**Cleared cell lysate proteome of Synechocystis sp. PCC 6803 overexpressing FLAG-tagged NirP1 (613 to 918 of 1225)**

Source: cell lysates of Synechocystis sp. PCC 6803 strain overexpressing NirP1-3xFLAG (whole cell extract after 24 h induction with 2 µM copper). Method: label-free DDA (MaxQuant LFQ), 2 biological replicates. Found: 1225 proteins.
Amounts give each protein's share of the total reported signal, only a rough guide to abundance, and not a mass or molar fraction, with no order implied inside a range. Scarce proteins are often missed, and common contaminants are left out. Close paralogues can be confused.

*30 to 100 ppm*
- acsF1, Magnesium-protoporphyrin IX monomethyl ester [oxidative] cyclase 1
- adhA, Aldehyde reductase AdhA
- apt, Adenine phosphoribosyltransferase
- aroB, 3-dehydroquinate synthase
- aroE, Shikimate dehydrogenase (NADP(+))
- bipA, Large ribosomal subunit assembly factor BipA
- btpA, Photosystem I biogenesis protein BtpA
- ccmP, Carboxysome shell protein CcmP
- chlM, Magnesium-protoporphyrin O-methyltransferase
- comB, Probable 2-phosphosulfolactate phosphatase
- cpcS1, Chromophore lyase CpcS/CpeS 1
- cugP, UTP--glucose-1-phosphate uridylyltransferase
- cysK, Cysteine synthase
- cysS, Cysteine--tRNA ligase
- dapF, Diaminopimelate epimerase
- ddl, D-alanine--D-alanine ligase
- deoC, Deoxyribose-phosphate aldolase
- ffh, Signal recognition particle protein
- fmt, Methionyl-tRNA formyltransferase
- folB, Probable dihydroneopterin aldolase
- ftsY, Signal recognition particle receptor FtsY
- gcvT, Aminomethyltransferase
- glbN, Group 1 truncated hemoglobin GlbN
- glk, Glucokinase
- glpK, Glycerol kinase
- gpmI, 2,3-bisphosphoglycerate-independent phosphoglycerate mutase
- hisA, 1-(5-phosphoribosyl)-5-[(5-phosphoribosylamino)methylideneamino] imidazole-4-carboxamide isomerase
- hisF, Imidazole glycerol phosphate synthase subunit HisF
- hisG, ATP phosphoribosyltransferase
- hisH, Imidazole glycerol phosphate synthase subunit HisH
- hisZ, ATP phosphoribosyltransferase regulatory subunit
- hliD, High light-inducible protein HliD
- hom, Homoserine dehydrogenase
- infA, Translation initiation factor IF-1
- ispE, 4-diphosphocytidyl-2-C-methyl-D-erythritol kinase
- ispH, 4-hydroxy-3-methylbut-2-enyl diphosphate reductase
- kaiB1, Circadian clock oscillator protein KaiB1
- leuD, 3-isopropylmalate dehydratase small subunit
- lpxA, Acyl-[acyl-carrier-protein]--UDP-N-acetylglucosamine O-acyltransferase
- lpxB, Lipid-A-disaccharide synthase
- lpxD, UDP-3-O-acylglucosamine N-acyltransferase
- lysA, Diaminopimelate decarboxylase
- malQ, 4-alpha-glucanotransferase
- mdh, Malate dehydrogenase
- metG, Methionine--tRNA ligase
- mscL, Large-conductance mechanosensitive channel
- nadE, Glutamine-dependent NAD(+) synthetase
- nadK1, NAD kinase 1
- ndbB, Demethylphylloquinone reductase NdbB
- ndhA, NAD(P)H-quinone oxidoreductase subunit 1
- ndhF, NAD(P)H-quinone oxidoreductase chain 5
- ndhO, NAD(P)H-quinone oxidoreductase subunit O
- nnr, Bifunctional NAD(P)H-hydrate repair enzyme Nnr
- nusB, Transcription antitermination protein NusB
- pbsA1, Heme oxygenase 1
- pfkA1, ATP-dependent 6-phosphofructokinase 1
- phrA, Deoxyribodipyrimidine photo-lyase
- plsX, Phosphate acyltransferase
- ppsA, Phosphoenolpyruvate synthase
- psaK2, Photosystem I reaction center subunit PsaK 2
- psbL, Photosystem II reaction center protein L
- purC, Phosphoribosylaminoimidazole-succinocarboxamide synthase
- purK, N5-carboxyaminoimidazole ribonucleotide synthase
- purT, Formate-dependent phosphoribosylglycinamide formyltransferase
- pyk1, Pyruvate kinase 1
- pyrB, Aspartate carbamoyltransferase catalytic subunit
- pyrD, Dihydroorotate dehydrogenase (quinone)
- pyrE, Orotate phosphoribosyltransferase
- raf1, RuBisCO accumulation factor 1
- rbfA, Ribosome-binding factor A
- secD, Protein translocase subunit SecD
- secE, Protein translocase subunit SecE
- secY, Protein translocase subunit SecY
- sll0033, carotene isomerase
- sll0042, methyl-accepting chemotaxis protein for positive phototaxis
- sll0053, biotin carboxylase
- sll0069, Sll0069 protein
- sll0086, Putative arsenical pump-driving ATPase
- sll0096, Sll0096 protein
- sll0148, Sll0148 protein
- sll0157, Sll0157 protein
- sll0163, Uncharacterized WD repeat-containing protein sll0163
- sll0209, Long-chain acyl-[acyl-carrier-protein] reductase
- sll0224, amino-acid ABC transporter binding protein
- sll0236, unknown protein
- sll0244, UDP-glucose 4-epimerase
- sll0272, Sll0272 protein
- sll0301, Sll0301 protein
- sll0381, Sll0381 protein
- sll0470, Sll0470 protein
- sll0493, Sll0493 protein
- sll0497, Sll0497 protein
- sll0524, Sll0524 protein
- sll0558, Ycf53-like protein
- sll0585, Sll0585 protein
- sll0764, urea transport system ATP-binding protein
- sll0828, Putative amidase
- sll0854, Sll0854 protein
- sll0886, Sll0886 protein
- sll0915, periplasmic protease
- sll0921, two-component response regulator NarL subfamily
- sll0923, unknown protein
- sll0936, Uncharacterized protein sll0936
- sll0944, Uncharacterized protein sll0944
- sll0995, Sll0995 protein
- sll1033, probable protein phosphatase
- sll1039, Sll1039 protein
- sll1054, Sll1054 protein
- sll1220, putative diaphorase subunit of the bidirectional hydrogenase
- sll1223, diaphorase subunit of the bidirectional hydrogenase
- sll1224, hydrogenase subunit of the bidirectional hydrogenase
- sll1258, dCTP deaminase
- sll1289, Sll1289 protein
- sll1304, Probable ketose 3-epimerase
- sll1307, periplasmic protein, function unknown
- sll1308, probable oxidoreductase
- sll1315, unknown protein
- sll1334, two-component sensor histidine kinase
- sll1367, Sll1367 protein
- sll1370, mannose-1-phosphate guanylyltransferase
- sll1390, Sll1390 protein
- sll1456, unknown protein
- sll1466, probable glycosyltransferase
- sll1484, type 2 NADH dehydrogenase
- sll1491, Uncharacterized WD repeat-containing protein sll1491
- sll1530, unknown protein
- sll1537, similar to mutator MutT protein
- sll1542, Sll1542 protein
- sll1568, fibrillin
- sll1594, ndhF3 operon transcriptional regulator, LysR family protein
- sll1618, Sll1618 protein
- sll1620, Sll1620 protein
- sll1667, periplasmic protein, similar to mitochondrial outer membrane 72K protein
- sll1680, peptide-methionine (R)-S-oxide reductase
- sll1682, alanine dehydrogenase
- sll1693, Sll1693 protein
- sll1709, 3-ketoacyl-acyl carrier protein reductase
- sll1757, Sll1757 protein
- sll1762, periplasmic protein, putative polar amino acid transport system substrate-binding protein
- sll1773, Putative quercetin 2,3-dioxygenase sll1773
- sll1837, periplasmic protein, function unknown
- sll1862, unknown protein
- sll1911, Sll1911 protein
- sll1967, Uncharacterized RNA methyltransferase sll1967
- sll2002, Sll2002 protein
- sll6017, Sll6017 protein
- sll7063, unknown protein
- sll7086, unknown protein
- sll7087, unknown protein
- sll7090, unknown protein
- slr0006, unknown protein
- slr0055, anthranilate synthase component II
- slr0075, Probable ATP-dependent transporter slr0075
- slr0076, Iron-sulfur cluster assembly SufBD family protein slr0076
- slr0079, probable general secretion pathway protein E
- slr0106, unknown protein
- slr0144, Slr0144 protein
- slr0201, heterodisulfide reductase subunit B
- slr0237, glycogen operon protein GlgX homolog
- slr0242, bacterioferritin comigratory protein homolog
- slr0260, cob(I)alamin adenosyltransferase
- slr0298, FraH protein homolog
- slr0315, probable oxidoreductase
- slr0322, two-component hybrid sensor and regulator
- slr0326, Slr0326 protein
- slr0328, Putative low molecular weight protein-tyrosine-phosphatase slr0328
- slr0333, unknown protein
- slr0369, RND multidrug efflux transporter
- slr0398, unknown protein
- slr0443, Slr0443 protein
- slr0451, putative helicase
- slr0477, phosphoribosylglycinamide formyltransferase
- slr0502, cobalamin synthesis protein cobW homolog
- slr0575, Thylakoid membrane protein slr0575
- slr0601, unknown protein
- slr0637, Slr0637 protein
- slr0677, Putative biopolymer transport protein ExbB-like 2
- slr0695, Slr0695 protein
- slr0708, periplasmic protein, function unknown
- slr0769, Slr0769 protein
- slr0806, Slr0806 protein
- slr0825, probable peptidase
- slr0841, periplasmic protein, function unknown
- slr0863, Metalloprotease slr0863
- slr0907, unknown protein
- slr0912, unknown protein
- slr0929, chromosome partitioning protein, ParA family
- slr0985, dTDP-4-dehydrorhamnose 3,5-epimerase
- slr0990, Slr0990 protein
- slr1067, UDP-glucose 4-epimerase
- slr1097, Slr1097 protein
- slr1098, Slr1098 protein
- slr1104, Slr1104 protein
- slr1116, Slr1116 protein
- slr1127, unknown protein
- slr1150, unknown protein
- slr1205, similar to chlorobenzene dioxygenase, ferredoxin component
- slr1240, unknown protein
- slr1266, Slr1266 protein
- slr1275, Slr1275 protein
- slr1276, Slr1276 protein
- slr1338, Slr1338 protein
- slr1368, precorrin decarbocylase
- slr1378, Slr1378 protein
- slr1385, unknown protein
- slr1391, unknown protein
- slr1435, PmbA protein homolog
- slr1437, unknown protein
- slr1438, Slr1438 protein
- slr1448, fructokinase
- slr1506, Slr1506 protein
- slr1541, Slr1541 protein
- slr1556, 2-hydroxyacid dehydrogenase homolog
- slr1600, Slr1600 protein
- slr1618, unknown protein
- slr1624, Slr1624 protein
- slr1628, Slr1628 protein
- slr1648, Slr1648 protein
- slr1659, Slr1659 protein
- slr1666, pleiotropic regulatory protein homolog
- slr1681, unknown protein
- slr1694, expression activator appA homolog
- slr1702, Slr1702 protein
- slr1784, biliverdin reductase
- slr1794, probable anion transporting ATPase
- slr1796, Thylakoid membrane protein slr1796
- slr1826, Slr1826 protein
- slr1846, Uncharacterized monothiol glutaredoxin ycf64-like
- slr1900, Slr1900 protein
- slr1923, Slr1923 protein
- slr1924, D-alanyl-D-alanine carboxypeptidase, periplasmic protein
- slr1932, unknown protein
- slr1940, periplasmic protein, function unknown
- slr1949, Thylakoid membrane protein slr1949
- slr1958, unknown protein
- slr1975, N-acylglucosamine 2-epimerase
- slr1982, two-component response regulator CheY subfamily
- slr2074, similar to mannose-1-phosphate guanylyltransferase
- slr2088, acetohydroxy acid synthase
- slr2089, squalene-hopene-cyclase
- slr2101, Slr2101 protein
- slr2123, similar to D-3-phosphoglycerate dehydrogenase
- slr2124, 3-oxoacyl-[acyl-carrier protein] reductase
- slr2143, L-cysteine/cystine lyase
- slr7012, Slr7012 protein
- speB1, N(1)-aminopropylagmatine ureohydrolase
- ssl0105, hypothetical protein
- ssl0294, UPF0426 protein ssl0294
- ssl0832, Ssl0832 protein
- ssl1377, hypothetical protein
- ssl1762, hypothetical protein
- ssl2245, unknown protein
- ssl2595, Ssl2595 protein
- ssl2667, an assembly factor for iron-sulfur culsters
- ssl2717, Ssl2717 protein
- ssl3044, probable ferredoxin
- ssl3389, hypothetical protein
- ssl3451, Ssl3451 protein
- ssl3549, Ssl3549 protein
- ssl5113, unknown protein
- ssr0332, Ssr0332 protein
- ssr1114, Ssr1114 protein
- ssr1527, probable molybdopterin
- ssr1698, Ssr1698 protein
- ssr1765, UPF0150 protein ssr1765
- suhB, Inositol-1-monophosphatase
- thyX, Flavin-dependent thymidylate synthase
- tmk, Thymidylate kinase
- ureA, Urease subunit gamma
- ycf3, Photosystem I assembly protein Ycf3
- ycf39, Photosystem II assembly factor Ycf39
- zam, Acetazolamide conferring resistance protein zam

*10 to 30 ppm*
- adk2, Adenylate kinase 2
- def, Peptide deformylase
- hhoA, Putative serine protease HhoA
- nifJ, Putative pyruvate-flavodoxin oxidoreductase
- pcyA, Phycocyanobilin:ferredoxin oxidoreductase
- pyrC', Probable dihydroorotase-like protein
- sll0162, Sll0162 protein
- sll0166, a fusion protein between uroporphyrinogen-III C-methyltransferase (CobA/CorA) and uroporphyrinogen-III synthase (HemD)
- sll0221, bacterioferritin comigratory protein
- sll0445, unknown protein
- sll0487, Sll0487 protein
- sll0625, unknown protein
- sll0626, putative neutral invertase
- sll1217, unknown protein
- sll1388, Universal stress protein Sll1388
- sll1575, serine/threonine protein kinase, regulates cellular motility
- sll1886, Sll1886 protein
- sll1892, unknown protein
- sll5059, two-component response regulator
- slr0537, Uncharacterized sugar kinase slr0537
- slr0719, unknown protein
- slr1167, Uncharacterized oxidoreductase slr1167
- slr1302, protein involved in constitutive low affinity CO2 uptake
- slr1353, Uncharacterized protein slr1353
- slr1411, Putative nickel insertion protein
- slr1534, Putative carboxypeptidase slr1534
- slr1557, Slr1557 protein
- slr1613, Slr1613 protein
- slr1841, probable porin
- slr1915, Slr1915 protein
- slr1962, probable extracellular solute-binding protein
- ssr2554, Ssr2554 protein
- thiE, Thiamine-phosphate synthase
- trpD, Anthranilate phosphoribosyltransferase